# Chgb (Secretogranin-1), Mus musculus

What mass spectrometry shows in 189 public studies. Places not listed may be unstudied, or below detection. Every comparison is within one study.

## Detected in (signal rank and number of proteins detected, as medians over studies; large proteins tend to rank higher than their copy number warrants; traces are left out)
* cerebrospinal fluid: no. 15 of 900 (8 studies, middle half 13 to 17)
* brain interstitial fluid: no. 44 of 510 (1 study)
* pancreatic islets: no. 170 of 4100 (8 studies, middle half 86 to 230)
* NSC-34 cells: no. 210 of 6300 (1 study)
* somatosensory cortex: no. 58 of 250 (1 study)
* Paneth cells: no. 270 of 4600 (1 study)
* MIN6 cells: no. 350 of 5600 (2 studies, 340 to 360)
* Paneth cells (Mus musculus with Salmonella enterica): no. 330 of 4600 (1 study)
* pancreatic beta cells: no. 260 of 2700 (2 studies, 12 to 520)
* Neuro-2a cells: no. 460 of 6900 (3 studies, 130 to 1600)
* colon epithelium (Mus musculus with Citrobacter rodentium): no. 450 of 6300 (1 study)
* neuroblastoma tumor: no. 630 of 8200 (2 studies, 620 to 650)
* colon epithelial cells: no. 610 of 5800 (4 studies, 560 to 930)
* colon enterocytes: no. 410 of 1500 (1 study)
* large intestine: no. 940 of 7300 (1 study)
* proximal colon: no. 880 of 5900 (1 study)
* colon secretory progenitor cells: no. 400 of 1100 (1 study)
* Purkinje cells: no. 620 of 2600 (1 study)
* pancreas: no. 840 of 4200 (2 studies, 21 to 1600)
* thalamus: no. 1200 of 8800 (1 study)
* intestine: no. 1200 of 7600 (3 studies, 510 to 1700)
* distal colon: no. 1100 of 6000 (1 study)
* blood plasma: no. 540 of 1400 (2 studies, 88 to 1000)
* colon absorptive progenitor cells: no. 600 of 1600 (1 study)
* intestinal organoids: no. 1200 of 5300 (2 studies, 1200 to 1300)
* astrocytes: no. 1300 of 6200 (1 study)
* cecum: no. 1100 of 4200 (1 study)
* intestinal epithelial cells: no. 1600 of 7300 (1 study)
* hippocampal CA pyramidal cell layer: no. 1100 of 3800 (1 study)
* cortex: no. 1600 of 6700 (1 study)
* hypothalamus: no. 1500 of 6000 (7 studies, 12 to 3500)
* intestinal crypts: no. 1600 of 4100 (1 study)
* cerebral cortex: no. 2000 of 6500 (10 studies, middle half 1500 to 2700)
* hippocampus: no. 1800 of 4800 (32 studies, middle half 1300 to 2400)
* jejunum: no. 2100 of 6700 (2 studies, 1600 to 2700)
* circle of Willis: no. 1700 of 4000 (1 study)
* colon: no. 1700 of 3900 (9 studies, middle half 1500 to 2500)
* dentate gyrus: no. 1700 of 3800 (2 studies, 1500 to 1900)
* cerebellum: no. 2200 of 5700 (8 studies, middle half 1500 to 2900)
* spinal cord: no. 1700 of 3500 (3 studies, 1300 to 1800)
* dentate gyrus granule cell layer: no. 1800 of 3700 (1 study)
* small intestine epithelium: no. 1900 of 4200 (2 studies, 1100 to 2800)
* colon (Mus musculus with Citrobacter rodentium): no. 2100 of 4700 (1 study)
* cultured hippocampal neurons: no. 2000 of 4400 (1 study)
* small intestine: no. 2400 of 6000 (2 studies, 1200 to 3600)
* brain: no. 2400 of 5800 (31 studies, middle half 1800 to 2900)
* ileum: no. 2500 of 6100 (1 study)
* cortical neurons: no. 2800 of 7700 (2 studies, 1100 to 4400)
* prefrontal cortex: no. 2500 of 5600 (4 studies, 1500 to 3200)
* neural retina: no. 2400 of 5300 (1 study)
* hippocampal neurons: no. 3000 of 8000 (1 study)
* corpus callosum: no. 2200 of 4500 (1 study)
* striatum: no. 2800 of 6100 (6 studies, 2300 to 4600)
* mixed forebrain culture: no. 2300 of 3300 (1 study)
* retina: no. 2800 of 4800 (5 studies, 1300 to 4100)
* kidney: no. 4300 of 11000 (1 study)
* forebrain: no. 3900 of 7600 (1 study)
* hippocampal graft (Homo sapiens with Mus musculus): no. 4000 of 7600 (1 study)
* stomach: no. 4800 of 8000 (2 studies, 4100 to 5600)

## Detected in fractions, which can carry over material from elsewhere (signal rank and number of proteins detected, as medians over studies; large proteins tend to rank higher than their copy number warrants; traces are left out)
* brain, peptide fraction (molecular weight cut-off filtrate): no. 4 of 630 (1 study)
* MIN6 cells, extracellular vesicles: no. 18 of 1100 (1 study)
* pancreatic islets, culture medium: no. 7 of 110 (1 study)
* pancreatic islets, dense core granules: no. 5 of 24 (1 study)
* pancreatic islets, crinosomes: no. 7 of 40 (1 study)
* cerebrospinal fluid, depleted of abundant proteins: no. 27 of 220 (1 study)
* pancreas, peptide fraction (molecular weight cut-off filtrate): no. 56 of 510 (1 study)
* MIN6 cells, culture medium: no. 88 of 1100 (1 study)
* cerebellar neurons, axons: no. 220 of 1100 (1 study)
* cerebral cortex, synaptoneurosomes: no. 1300 of 8600 (1 study)
* cortical neuron neurites, neurites: no. 1400 of 4500 (1 study)
* hippocampus, synaptosomes: no. 1500 of 5000 (1 study)

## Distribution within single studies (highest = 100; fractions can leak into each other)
* brain 100, kidney 19, liver 18
* large intestine 100, small intestine 58, brain 26, stomach 9

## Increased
* 4 weeks vs 1 week of age — brain of C57BL/6J mice — 1.6× (n=9)
* lysolecithin lesion at 7 dpi vs no injection — corpus callosum of mice — 2.1× (n=4)
* lysolecithin lesion at 14 dpi vs no injection — corpus callosum of mice — 1.5× (n=5)
* differentiated enterocyte-like state (Wnt inhibition with IWP-2) vs crypt-like state (Wnt stimulation with CHIR99021) — mini-gut organoids grown from mouse Lgr5+ intestinal stem cells in Matrigel — 2.7× (n=3)
* differentiated (Wnt inhibition, IWP-2) vs crypt-like (Wnt stimulation, CHIR99021) — mini-gut organoids grown in Matrigel from mouse Lgr5+ intestinal stem cells — 2.7× (n=3)
* P0 vs E17 — neocortex lysate of CD-1 mice — 2.7× (n=3)
* proximal tubule megalin deletion vs Cre-negative control, before cardiac arrest and CPR — 24 h urine collections from adult LRP2(fl/fl);apoE-Cre mice — quantified only in Megalin-deficient before (n=2)

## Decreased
* A30P alpha-synuclein transgenic vs wild type, at 18 months of age — cerebrospinal fluid of mice — 1.9× (n=6)
* 18 months vs 3 months of age, A30P transgenic — cerebrospinal fluid of mice — 2.1× (n=6)
* epithelial Dhps deletion vs floxed control, both infected with Citrobacter rodentium — isolated colonic epithelial cells of mice — 2.2× (n=3)
* C. rodentium-attached vs non-attached cells, wild-type infection at 6 dpi — EpCAM+ colonic epithelial cells sorted from distal colon of C57BL/6 mice — 2.2× (n=3)
* heterozygous Chchd10 mutant knock-in vs wild type — heart tissue of mice — 1.6× (n=4)
* EVs from cytokine-treated cells vs EVs from untreated cells — small extracellular vesicles secreted by mouse MIN6 beta cells — 380× (n=3)
* Pkp2 conditional knockout vs control — right ventricle of mice — 1.4× (n=5)

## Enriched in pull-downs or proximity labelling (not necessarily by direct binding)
* Tfam-FLAG vs wild-type anti-FLAG pull-down, high-salt buffer — anti-FLAG pull-downs from crude mitochondria of colon of 13-week-old mice — quantified only in FLAG high salt (n=4)
* PSD95-TurboID in stratum radiatum vs control TurboID — biotinylated proteins captured from hippocampal CA1 of mice — 3.1× (n=4)
* VCAM1 co-IP vs control IgG co-IP — anti-VCAM1 and control IgG co-immunoprecipitations from hippocampal synaptosomes of mice — quantified only in VCAM1 IP (n=4)

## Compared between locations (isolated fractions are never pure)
* secretory progenitors and deep crypt secretory cells vs stem cells — Mus musculus — quantified only in SecPDG (n=3)
* dentate gyrus granule cells vs CA pyramidal cells — Mus musculus — 2× lower (n=2)
* distal vs proximal colon epithelium — Mus musculus — 1.9× lower (n=4)
* hippocampus vs cerebral cortex — Mus musculus — 1.9× higher (n=16)
* kidney vs brain — Mus musculus — 5.5× lower (n=2)
* kidney vs liver, ZT4 — Mus musculus nuclear extract — quantified only in Kidney ZT4 (n=3)
* liver vs brain — Mus musculus — 5.7× lower (n=2)
* endocrine-progenitor-enriched (Ngn3-Venus positive) vs non-EP cells — FACS-sorted embryonic (E15.5) pancreatic epithelial cells of Ngn3-Venus fusion reporter mice — 50× higher (n=4)

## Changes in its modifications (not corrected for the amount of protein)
* S100 phosphorylation (P16014): pilocarpine-induced status epilepticus vs mock treatment, both 4 h after, diazepam given to both — hippocampus of adult male C57BL/6N mice — 1.4× lower (n=4)
* S129 phosphorylation (P16014): pilocarpine-induced status epilepticus vs mock treatment, both 4 h after, diazepam given to both — hippocampus of adult male C57BL/6N mice — 1.4× lower (n=4)
* S220 phosphorylation (P16014): pilocarpine-induced status epilepticus vs mock treatment, both 4 h after, diazepam given to both — hippocampus of adult male C57BL/6N mice — 1.4× lower (n=4)
* S229 phosphorylation (P16014): pilocarpine-induced status epilepticus vs mock treatment, both 4 h after, diazepam given to both — hippocampus of adult male C57BL/6N mice — 1.5× lower (n=4)
* S229+S237 phosphorylation (P16014): TrkC D240A;D242A knock-in vs wild type — cortex of 4-6 week-old mice — 1.3× lower (n=4)
* S237 phosphorylation (P16014): TrkC D240A;D242A knock-in vs wild type — cortex of 4-6 week-old mice — 1.5× lower (n=4)
* S308 phosphorylation (P16014): pilocarpine-induced status epilepticus vs mock treatment, both 4 h after, diazepam given to both — hippocampus of adult male C57BL/6N mice — 1.4× lower (n=4)
* S314 phosphorylation (P16014): pilocarpine-induced status epilepticus vs mock treatment, both 4 h after, diazepam given to both — hippocampus of adult male C57BL/6N mice — 1.4× lower (n=4)
* S318 phosphorylation (P16014): pilocarpine-induced status epilepticus vs mock treatment, both 4 h after, diazepam given to both — hippocampus of adult male C57BL/6N mice — 1.5× lower (n=4)
* S318 phosphorylation (P16014): pilocarpine-induced status epilepticus vs mock treatment, both 24 h after, diazepam given to both — hippocampus of adult male C57BL/6N mice — 1.5× lower (n=4)
* S333 phosphorylation (P16014): norepinephrine (30 min) vs untreated — isolated pancreatic islets of mice — 1.3× lower (n=3)
* S378 phosphorylation (P16014): TrkC D240A;D242A knock-in vs wild type — cortex of 4-6 week-old mice — 1.5× lower (n=4)
* S378 phosphorylation (P16014): pilocarpine-induced status epilepticus vs mock treatment, both 4 h after, diazepam given to both — hippocampus of adult male C57BL/6N mice — 1.5× lower (n=4)
* Y339 phosphorylation (P16014): pilocarpine-induced status epilepticus vs mock treatment, both 4 h after, diazepam given to both — hippocampus of adult male C57BL/6N mice — 1.3× lower (n=4)
* Y348 phosphorylation (P16014): pilocarpine-induced status epilepticus vs mock treatment, both 4 h after, diazepam given to both — hippocampus of adult male C57BL/6N mice — 1.4× lower (n=4)